## Mus musculus Actn3, Alpha-actinin-3

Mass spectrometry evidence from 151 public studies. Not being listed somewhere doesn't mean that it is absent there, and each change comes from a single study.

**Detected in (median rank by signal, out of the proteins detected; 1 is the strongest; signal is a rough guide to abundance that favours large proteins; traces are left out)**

- extensor digitorum longus muscle  rank 14 of 3400 (2 studies, 6 to 22)
- triceps brachii muscle  rank 11 of 2000 (1 study)
- muscle  rank 16 of 3500 (3 studies, 11 to 30)
- quadriceps muscle  rank 16 of 3100 (3 studies, 9 to 20)
- tibialis anterior muscle  rank 18 of 1900 (4 studies, 10 to 27)
- gastrocnemius muscle  rank 20 of 2300 (8 studies, middle half 14 to 24)
- diaphragm  rank 38 of 6100 (1 study)
- flexor digitorum brevis muscle  rank 26 of 1700 (1 study)
- skeletal muscle  rank 40 of 3000 (18 studies, middle half 24 to 85)
- colon (Mus musculus with Citrobacter rodentium)  rank 150 of 4700 (1 study)
- rectus femoris muscle  rank 120 of 2700 (1 study)
- skeletal muscle fibers  rank 97 of 1500 (3 studies, 68 to 240)
- granulosa cells  rank 190 of 3200 (1 study)
- subcutaneous adipose tissue  rank 290 of 6200 (2 studies, 110 to 460)
- muscle satellite cells  rank 220 of 2700 (1 study)
- soleus muscle  rank 240 of 2500 (8 studies, middle half 150 to 390)
- mammary xenograft tumor (Homo sapiens with Mus musculus)  rank 560 of 8100 (1 study)
- primary myoblasts  rank 510 of 5000 (2 studies, 430 to 580)
- muscle-tendon junction  rank 440 of 3400 (1 study)
- tendon  rank 450 of 3000 (2 studies, 390 to 520)
- bone marrow  rank 460 of 2600 (3 studies, 91 to 640)
- frontal cortex  rank 700 of 5400 (2 studies, 200 to 1200)
- brown adipose tissue  rank 550 of 3300 (9 studies, middle half 270 to 860)
- neuroblastoma tumor  rank 940 of 8200 (2 studies, 750 to 1100)
- pelvis  rank 900 of 6100 (1 study)
- back skin  rank 720 of 3600 (1 study)
- visceral adipose tissue  rank 1000 of 6300 (2 studies, 480 to 1600)
- cardiomyocytes  rank 770 of 3500 (2 studies, 78 to 1500)
- C2C12 myotubes  rank 810 of 3700 (4 studies, 90 to 910)
- peritoneal exudate cells  rank 970 of 4700 (1 study)
- muscle stem cells  rank 1200 of 5900 (2 studies, 900 to 1400)
- forepaw  rank 900 of 3500 (1 study)
- CLU177 cells  rank 1000 of 4100 (1 study)
- forearm bone  rank 1300 of 6400 (1 study)
- skin  rank 840 of 2600 (3 studies, 340 to 1100)
- cortical thymic epithelial cells  rank 920 of 2900 (1 study)
- oocytes  rank 1200 of 4700 (2 studies, 720 to 1600)
- cone photoreceptors  rank 580 of 1100 (1 study)
- heart left ventricle  rank 1200 of 4000 (2 studies, 680 to 1700)
- kidney glomerulus  rank 2200 of 8800 (1 study)
- sciatic nerve  rank 1900 of 6400 (5 studies, 230 to 4700)
- C2C12 cells  rank 2000 of 6100 (2 studies, 1600 to 2300)
- cortical GFP-negative cells  rank 1500 of 3200 (1 study)
- subcutaneous white adipose tissue  rank 2100 of 5900 (2 studies, 1300 to 2900)
- peritoneal mast cells  rank 1900 of 4700 (1 study)
- MII oocytes  rank 2000 of 5200 (2 studies, 1300 to 2800)
- late 2-cell embryo  rank 2100 of 5200 (2 studies, 1100 to 3000)
- late 1-cell embryo  rank 2100 of 5200 (2 studies, 1200 to 3000)
- peripheral nerve  rank 1600 of 2900 (1 study)
- lineage-negative bone marrow cells  rank 1900 of 4000 (1 study)
- adipose tissue  rank 2600 of 6500 (1 study)
- left ventricle  rank 2400 of 5100 (2 studies, 1400 to 3400)
- AML cells  rank 2700 of 5600 (1 study)
- full-grown oocytes  rank 2300 of 3800 (2 studies, 2200 to 2300)
- testis  rank 3400 of 7200 (5 studies, 2300 to 5600)
- embryonic stem cells  rank 3200 of 6300 (6 studies, 520 to 4100)
- intestine  rank 2800 of 4500 (1 study)
- bone marrow inflammatory monocytes  rank 3400 of 6700 (1 study)
- mini-oocytes  rank 3300 of 6000 (1 study)
- hypothalamus  rank 3700 of 6300 (1 study)
- femur  rank 3700 of 6200 (1 study)
- right atrium  rank 3600 of 5500 (1 study)
- right ventricle  rank 3500 of 5000 (2 studies, 3400 to 3500)
- lung  rank 4700 of 7900 (3 studies, 2900 to 5300)
- thymus  rank 4700 of 7900 (2 studies, 4500 to 5000)
- lung fibroblasts  rank 4800 of 7100 (1 study)
- brain  rank 5400 of 8900 (4 studies, 3700 to 6300)
- kidney  rank 6300 of 11000 (1 study)

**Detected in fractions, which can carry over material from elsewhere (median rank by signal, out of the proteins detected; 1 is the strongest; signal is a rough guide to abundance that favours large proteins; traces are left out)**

- skeletal muscle, insoluble fraction  rank 7 of 1800 (1 study)
- triceps brachii muscle, myofibrillar fraction  rank 5 of 460 (1 study)
- skeletal muscle, myofibrillar fraction  rank 8 of 1100 (1 study)
- skeletal muscle, integral membranes  rank 16 of 1100 (1 study)
- triceps brachii muscle, soluble fraction  rank 35 of 720 (1 study)
- C2C12 myotubes, culture medium  rank 61 of 1200 (1 study)
- skeletal muscle, soluble fraction  rank 280 of 3100 (1 study)
- 8661 pancreatic cancer cells, culture medium  rank 270 of 2600 (1 study)
- striatum, synaptosomes  rank 510 of 7800 (1 study)
- gastrocnemius muscle, soluble fraction  rank 500 of 4300 (1 study)
- heart, mitochondria  rank 320 of 1700 (1 study)
- sciatic nerve, myelin  rank 290 of 1000 (1 study)
- lung, nuclear extract  rank 950 of 7400 (1 study)
- C2C12 cells, nucleus  rank 1500 of 5800 (1 study)

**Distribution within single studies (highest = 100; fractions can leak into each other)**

- skeletal muscle 100, heart 11, lung 11, telencephalon 11, down to cerebellum 9
- skeletal muscle 100, bone marrow 1, gonadal adipose tissue 1, subcutaneous white adipose tissue 1, down to brain 1
- sciatic nerve 100, paw skin 39, dorsal spinal cord 3, dorsal root ganglion 1
- olfactory bulb 100, frontal cortex 94, striatum 92, hippocampus 67, down to septum 44

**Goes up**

- LPS and IL-4 (24 h) vs naive — CD19+ B cells sorted from lymph nodes of adult C57BL/6 mice — 2.7-fold (n=3)
- insulin (10 nM, 6 h) vs untreated — conditioned serum-free medium of differentiated C2C12 myotubes — 1.5-fold (n=5)
- bleomycin (21 days) vs PBS, in wild type — lung of adult C57BL/6J mice — 1.9-fold (n=3)
- 32 °C vs 37 °C, both in 350 mOsm/l medium — quiescent primary lung fibroblasts from mice, grown to confluence in culture — 2-fold (n=2)
- postnatal day 10 vs day 5 — oocytes isolated from mouse ovaries — 1.7-fold (n=6)
- postnatal day 15 vs day 10 — oocytes isolated from mouse ovaries — 1.8-fold (n=6)
- ERK inhibitor (24 h) vs DMSO — primary myoblasts isolated from mouse gastrocnemius muscle and expanded in culture — 7.6-fold (n=3)
- cligosiban vs vehicle gel, both with imiquimod — back skin of adult mice — 1.7-fold (n=6)

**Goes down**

- trametinib plus nintedanib (3 days) vs untreated — secreted proteins in concentrated culture supernatant of mouse 9091 pancreatic cancer cells — 2.7-fold (n=3)
- trametinib plus nintedanib (7 days) vs untreated — secreted proteins in concentrated culture supernatant of mouse 9091 pancreatic cancer cells — 8.9-fold (n=3)
- DSS colitis day 10 vs healthy — decellularized extracellular matrix of colon from mice — 2.1-fold (n=5)
- COX10 knockout vs wild type — gastrocnemius muscle of adult male mice — 3.4-fold (n=3)
- hypoxia (10% O2) 48 h vs normoxia — mouse HL-1 cardiomyocyte cells — 2.4-fold (n=3)
- Adh5 knockout vs wild type, both bleomycin-treated — lung of adult C57BL/6J mice — 1.7-fold (n=3)
- Tmed6 knockdown vs control — mouse MIN6 pancreatic beta-cells — 2-fold (n=4)
- 4F mini-oocytes (day 21) vs in vivo fully grown oocytes — oocyte-like cells (mini-oocytes) induced in culture from mouse embryonic stem cells vs fully grown oocytes collected from ovaries of mice — 1.9-fold (n=3)
- 8F mini-oocytes (day 21) vs in vivo fully grown oocytes — oocyte-like cells (mini-oocytes) induced in culture from mouse embryonic stem cells vs fully grown oocytes collected from ovaries of mice — 1.8-fold (n=3)
- valinomycin vs vehicle — mouse NIH-3T3 fibroblasts — 2.3-fold (n=3)
- valinomycin with oleic acid vs valinomycin alone — mouse NIH-3T3 fibroblasts — quantified only in Valinomycin (n=3)
- chronic hypoxia vs standard chow diet (normoxia) — right ventricle of adult mice — 1.5-fold (n=4)
- imiquimod with vehicle gel vs vehicle gel only — back skin of adult mice — 1.8-fold (n=6)
- hypergravity (3 g) vs normal gravity (1 g) — soleus muscle of adult male C57BL/6J mice — 4.2-fold (n=5)

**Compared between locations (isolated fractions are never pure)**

- GFP-positive interneurons vs GFP-negative cells, both from sham mice — Mus musculus — 2.4-fold higher (n=6)
- cTECs vs mTECs — Mus musculus — 1.4-fold lower (n=3)
- heart vs skeletal muscle — Mus musculus — 8.5-fold lower (n=4)
- kidney vs liver, ZT7 — Mus musculus nuclear extract — quantified only in Kidney ZT7 (n=3)
- lung vs liver, ZT7 — Mus musculus nuclear extract — quantified only in Lung ZT7 (n=3)
- type IIb vs type I fibers — myosin-heavy-chain-immunolabeled, laser-microdissected skeletal muscle fibers from soleus and tibialis anterior of wild-type mice — 10-fold higher (n=15)
- type IIx vs type I fibers — myosin-heavy-chain-immunolabeled, laser-microdissected skeletal muscle fibers from soleus and tibialis anterior of wild-type mice — 4.4-fold higher (n=13)
- type IIx vs type IIb fibers — myosin-heavy-chain-immunolabeled, laser-microdissected skeletal muscle fibers from soleus and tibialis anterior of wild-type mice — 2.1-fold lower (n=13)

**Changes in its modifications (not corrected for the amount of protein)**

- K600 ubiquitylation (GlyGly on lysine) (O88990): MuRF1 overexpression vs empty vector control — tibialis anterior muscle of adult C57BL/6 mice electroporated with plasmid — 1.6-fold lower (n=4)